# Small molecules identified in sugared raw strawberries by LC-MS/MS

A sample of raw strawberries with added sugar was extracted with ethanol and analysed by reverse-phase liquid chromatography with positive-mode tandem mass spectrometry. Compounds were named by matching fragment spectra to reference libraries.

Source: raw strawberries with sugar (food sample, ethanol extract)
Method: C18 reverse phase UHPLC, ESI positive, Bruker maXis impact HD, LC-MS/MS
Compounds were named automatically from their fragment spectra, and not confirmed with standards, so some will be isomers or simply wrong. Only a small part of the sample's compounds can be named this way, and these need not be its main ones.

Adenine
Afzelechin
Citric acid
Ellagic acid
Kynurenic acid
Phenylalanine
Tryptophan
Tyrosine

Ellagic acid and afzelechin are characteristic strawberry polyphenols. Ellagic acid derives from ellagitannins, and afzelechin is a building block of the fruit's propelargonidins. Citric acid is a major fruit acid.